# CRK (Adapter molecule crk) in Felis catus

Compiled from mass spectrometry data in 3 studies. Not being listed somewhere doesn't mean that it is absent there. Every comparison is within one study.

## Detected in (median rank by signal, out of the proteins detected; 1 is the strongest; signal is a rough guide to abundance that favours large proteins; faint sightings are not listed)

- brain  rank 520 of 1300 (1 study)
- renal medulla  rank 1300 of 2400 (1 study)
- renal cortex  rank 1500 of 2600 (1 study)
- oocytes  rank 2200 of 3200 (1 study)